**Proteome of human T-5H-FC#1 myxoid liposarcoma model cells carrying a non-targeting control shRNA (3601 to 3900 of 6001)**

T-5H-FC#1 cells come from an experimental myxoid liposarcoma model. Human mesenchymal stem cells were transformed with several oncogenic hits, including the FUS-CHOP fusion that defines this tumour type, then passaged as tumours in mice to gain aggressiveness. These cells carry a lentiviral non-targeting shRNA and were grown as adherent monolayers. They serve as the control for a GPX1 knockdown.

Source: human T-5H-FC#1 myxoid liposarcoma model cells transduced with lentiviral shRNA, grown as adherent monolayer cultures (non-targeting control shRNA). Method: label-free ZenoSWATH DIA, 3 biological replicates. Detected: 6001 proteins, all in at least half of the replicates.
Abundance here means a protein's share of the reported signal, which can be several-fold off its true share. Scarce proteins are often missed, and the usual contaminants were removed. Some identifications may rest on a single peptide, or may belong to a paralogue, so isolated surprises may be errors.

WDR11: 27 ppm; ADGRG4: 27 ppm, detected in 2 of 3; CRELD1: 27 ppm; BET1: 27 ppm; EIF5A2: 27 ppm, detected in 2 of 3; NUDCD3: 27 ppm; CHD3: 27 ppm; RIOX1: 27 ppm; PAPOLA: 27 ppm; FGF1: 27 ppm; CAAP1: 27 ppm; ERAP2: 27 ppm; GALM: 27 ppm; OSBPL11: 27 ppm; CRYZL1: 27 ppm.
UCHL1: 27 ppm; ZCCHC8: 27 ppm; TRNT1: 27 ppm; DCXR: 27 ppm; CST3: 27 ppm; POLR3G: 27 ppm; DAXX: 27 ppm; SELENOI: 27 ppm; ERI1: 27 ppm; RUFY1: 27 ppm; SAMD4B: 27 ppm; CDK3: 27 ppm, detected in 2 of 3; EHBP1L1: 26 ppm; PUDP: 26 ppm; ATXN7L3B: 26 ppm.
CD81: 26 ppm; ZNF148: 26 ppm; SPC25: 26 ppm; SPECC1L: 26 ppm; NAB2: 26 ppm; CHCHD1: 26 ppm; EIF3C: 26 ppm; NME7: 26 ppm; NEDD1: 26 ppm; HERC5: 26 ppm; WIPI1: 26 ppm; DNER: 26 ppm; TSC22D2: 26 ppm; SOS1: 26 ppm, detected in 2 of 3; L2HGDH: 26 ppm.
TMEM209: 26 ppm; STRIP1: 26 ppm; EXOC6B: 26 ppm; DNAJC17: 26 ppm; CHMP7: 26 ppm; SLC30A1: 26 ppm; MTG1: 26 ppm; KRI1: 26 ppm; NFATC2IP: 26 ppm; NQO2: 26 ppm; C19orf25: 26 ppm; RPL26L1: 26 ppm; TRIP11: 26 ppm; LACTB: 26 ppm; GUK1: 26 ppm.
CD320: 26 ppm; DNAJB12: 26 ppm; KLHL11: 26 ppm; NSUN5: 26 ppm; XRN1: 26 ppm; NRM: 26 ppm; APP: 26 ppm; INTS5: 26 ppm; SCAF1: 26 ppm; SVIP: 26 ppm; PRC1: 26 ppm; PARP4: 26 ppm; FHDC1: 26 ppm; TBC1D10B: 26 ppm; MAP3K7: 26 ppm.
BCAT2: 26 ppm; GID8: 26 ppm; C5orf22: 26 ppm; RPS6KA3: 26 ppm; KNOP1: 26 ppm; SCAMP4: 26 ppm; SNUPN: 26 ppm; PTP4A1: 26 ppm; MED24: 26 ppm; TMEM87B: 26 ppm; P3H4: 26 ppm; GSPT2: 26 ppm; INTS13: 26 ppm; WDR45: 26 ppm; CCND1: 26 ppm.
MED10: 26 ppm; EHBP1: 26 ppm; METTL1: 26 ppm; ERAL1: 26 ppm; PYCARD: 26 ppm; ACSS2: 26 ppm; PHF3: 26 ppm; LIPA: 26 ppm; SLC38A1: 26 ppm; PKD2: 26 ppm; SNTB2: 25 ppm; ADO: 25 ppm; TBCE: 25 ppm; RIOK1: 25 ppm; TSPAN13: 25 ppm.
FIBP: 25 ppm, detected in 2 of 3; POLR1B: 25 ppm; TSPYL1: 25 ppm; POLR1A: 25 ppm; FBN1: 25 ppm; FMNL3: 25 ppm; PPAN: 25 ppm; TTC37: 25 ppm; DUSP23: 25 ppm; HSPB6: 25 ppm; IFIH1: 25 ppm; CNPY4: 25 ppm; PUM3: 25 ppm; NOC4L: 25 ppm; UBE2Q1: 25 ppm.
MRPL42: 25 ppm; SGF29: 25 ppm; MALSU1: 25 ppm; SLC33A1: 25 ppm; MCL1: 25 ppm; NDUFA12: 25 ppm; WDR3: 25 ppm; ARHGAP31: 25 ppm; EMC3: 25 ppm; ATL2: 25 ppm; SNX17: 25 ppm; POLR2G: 25 ppm; DDX56: 25 ppm; FDX2: 25 ppm; RIOK2: 25 ppm.
CERT1: 25 ppm; ATP2B4: 25 ppm; MICAL1: 25 ppm; PNO1: 25 ppm; RING1: 25 ppm; EPG5: 25 ppm; STC1: 25 ppm; MAIP1: 25 ppm; AQR: 25 ppm; RRP8: 25 ppm; MLF2: 25 ppm; MRPS9: 25 ppm; POLA2: 25 ppm; UBE4B: 25 ppm; PACSIN3: 25 ppm.
NAA35: 25 ppm; GCC2: 25 ppm; KTI12: 25 ppm; CCDC91: 25 ppm; CCDC134: 25 ppm; ODR4: 25 ppm; GNB1L: 25 ppm; ZWILCH: 25 ppm; COL12A1: 25 ppm; PBRM1: 25 ppm; STK38: 25 ppm; TAB2: 25 ppm; MLH1: 25 ppm; DNAJB14: 25 ppm; CDK7: 25 ppm.
ARSB: 25 ppm; CDC23: 25 ppm; PRPF38A: 25 ppm; EXOC8: 25 ppm; STAG1: 25 ppm; ZC3H7B: 24 ppm; CHAF1A: 24 ppm; POU2F2: 24 ppm; USP8: 24 ppm; SYNRG: 24 ppm; DDX52: 24 ppm; OSBPL3: 24 ppm; ATRN: 24 ppm; VPS26B: 24 ppm; GTF3C3: 24 ppm.
PAXX: 24 ppm; USP47: 24 ppm; CDS2: 24 ppm; AKAP5: 24 ppm; ALDH4A1: 24 ppm; C18orf25: 24 ppm; POGLUT2: 24 ppm; NAF1: 24 ppm; ARMCX3: 24 ppm; GSK3A: 24 ppm; TMEM192: 24 ppm; PAK1: 24 ppm; ISCA2: 24 ppm; CCDC93: 24 ppm; CWC27: 24 ppm.
EEFSEC: 24 ppm; ANKHD1: 24 ppm; COASY: 24 ppm; NFYA: 24 ppm; FOXK2: 24 ppm; APOOL: 24 ppm; ZC3H13: 24 ppm; INF2: 24 ppm; NANP: 24 ppm; SMARCD1: 24 ppm; CPD: 24 ppm; MICU1: 24 ppm; NIFK: 24 ppm; PLK1: 24 ppm; AVL9: 24 ppm.
OCRL: 24 ppm; CPSF4: 24 ppm; ETS1: 24 ppm; MED15: 24 ppm; SPATS2: 24 ppm; AGPAT1: 24 ppm; TMEM165: 24 ppm; RAP2C: 24 ppm; NUDT1: 24 ppm; GALK2: 24 ppm; OAS1: 24 ppm; NRF1: 24 ppm; RSBN1L: 24 ppm; ARHGAP18: 24 ppm; BLOC1S3: 24 ppm.
UBXN4: 24 ppm; UBE2B: 24 ppm; ABR: 24 ppm; CDH2: 24 ppm; MMADHC: 24 ppm; PKN2: 24 ppm; CERS2: 24 ppm; GATAD2B: 24 ppm; TRMT61B: 24 ppm; WDR43: 24 ppm; NOL10: 24 ppm; GTF3C5: 24 ppm; LRRC20: 24 ppm; MAPKAPK5: 24 ppm; CIR1: 24 ppm.
ERG28: 24 ppm; MED18: 23 ppm; PLSCR3: 23 ppm; CLMP: 23 ppm; SERPINE2: 23 ppm; PLGRKT: 23 ppm; MX2: 23 ppm; EIPR1: 23 ppm; ACAD11: 23 ppm; PYCR3: 23 ppm; ITGB3: 23 ppm; MICB: 23 ppm, detected in 2 of 3; CNOT4: 23 ppm; CRCP: 23 ppm; EIF1: 23 ppm.
TRAPPC2L: 23 ppm; NT5C: 23 ppm; TNFAIP3: 23 ppm; IRF2BPL: 23 ppm; POGZ: 23 ppm; MOB2: 23 ppm; DPP7: 23 ppm; RELB: 23 ppm; ARL2BP: 23 ppm; QSOX2: 23 ppm; ASCC1: 23 ppm; MFN2: 23 ppm; FLAD1: 23 ppm; C1orf122: 23 ppm; POGLUT1: 23 ppm.
TBL3: 23 ppm; TIMP3: 23 ppm; PIGS: 23 ppm; VTI1A: 23 ppm; BLOC1S1: 23 ppm; LARP6: 23 ppm; RNASEH2B: 23 ppm; TARBP2: 23 ppm; C8orf82: 23 ppm; FOXRED1: 23 ppm; N4BP1: 23 ppm; NOC3L: 23 ppm; SYNJ2: 23 ppm; TCAF1: 23 ppm; HYI: 23 ppm.
GGA1: 23 ppm; GOLM2: 23 ppm; E2F4: 23 ppm; PLAUR: 23 ppm; SRSF10: 23 ppm; NUBPL: 23 ppm; MTMR6: 23 ppm; ATG101: 23 ppm; DDB2: 23 ppm; ATP5MK: 23 ppm; EPS8L2: 23 ppm; STX18: 23 ppm; RRM2B: 23 ppm, detected in 2 of 3; NTPCR: 23 ppm; MKLN1: 23 ppm.